Trappc10 – Trafficking protein particle complex subunit 10, Rattus norvegicus

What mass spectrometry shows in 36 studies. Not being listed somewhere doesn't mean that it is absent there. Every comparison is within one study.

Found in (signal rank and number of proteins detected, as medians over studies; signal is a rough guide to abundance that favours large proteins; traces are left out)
- neurointermediate lobe of pituitary	rank 1300 of 7400 (2 studies, 1100 to 1500)
- medial prefrontal cortex	rank 1400 of 4500 (1 study)
- frontal cortex	rank 1700 of 5800 (2 studies, 1500 to 1800)
- INS-1E cells	rank 2300 of 10000 (1 study)
- spinal cord	rank 2000 of 6700 (2 studies, 1300 to 2800)
- nucleus accumbens	rank 2400 of 5900 (2 studies, 1700 to 3100)
- medial amygdala	rank 2100 of 4500 (1 study)
- prostate	rank 2100 of 3900 (1 study)
- hippocampus	rank 2400 of 5200 (6 studies, 1800 to 3400)
- brain	rank 2700 of 5700 (2 studies, 2000 to 3400)
- heart	rank 3000 of 6400 (3 studies, 2300 to 3500)
- left atrium	rank 2900 of 5600 (1 study)
- right atrium	rank 2900 of 5700 (1 study)
- right ventricle	rank 2800 of 5300 (1 study)
- PC12 cells	rank 2400 of 3900 (1 study)
- left ventricle	rank 2900 of 5400 (1 study)
- thymus	rank 2500 of 3800 (1 study)
- bone marrow mesenchymal stromal cells	rank 3400 of 7300 (1 study)
- cortical neurons	rank 3000 of 4700 (1 study)
- cerebellum molecular layer	rank 3200 of 5100 (1 study)
- submandibular gland	rank 3100 of 4700 (1 study)
- cerebellar white matter	rank 3200 of 4900 (1 study)
- trigeminal ganglion	rank 3300 of 4800 (1 study)
- kidney	rank 4200 of 7600 (2 studies, 3500 to 4900)
- primitive heart tube	rank 4300 of 7100 (1 study)
- cultured neuronal cells	rank 4100 of 6300 (1 study)

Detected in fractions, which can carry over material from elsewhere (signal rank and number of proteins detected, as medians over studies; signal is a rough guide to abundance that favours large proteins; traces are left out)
- brain, synaptic vesicles	rank 300 of 2300 (2 studies, 280 to 320)
- liver, microsomes	rank 480 of 5400 (1 study)
- INS-1E cells, nucleus	rank 1400 of 9300 (1 study)
- INS-1E cells, membranes	rank 1800 of 9300 (1 study)
- frontal cortex, synaptosomes	rank 1700 of 6700 (1 study)

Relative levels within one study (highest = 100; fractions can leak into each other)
- fractions of INS-1E cells: nucleus 100, membranes 52, whole 37, cytoplasm 36

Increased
- angiotumoroids of primary rat breast tumor cells co-cultured with adipose-derived microvascular fragments in low-attachment culture vs spheroids of rat adipose-derived microvascular fragments grown in low-attachment culture; angiotumoroid (tumor cells plus microvascular fragments) vs microvascular fragment spheroid: quantified only in Angiotumoroid (n=4)

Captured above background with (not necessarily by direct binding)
- anti-AKAP2 immunoprecipitations from primary rat cardiac fibroblasts; AKAP2 immunoprecipitation vs control IgG: quantified only in AKAP2 IP (n=3)

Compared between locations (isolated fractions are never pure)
- Rattus norvegicus brain; synaptic vesicle fraction vs synaptosome fraction: 15x higher (n=3)
- Rattus norvegicus INS-1E cells; nucleus vs total lysate: 2.5x higher (n=3)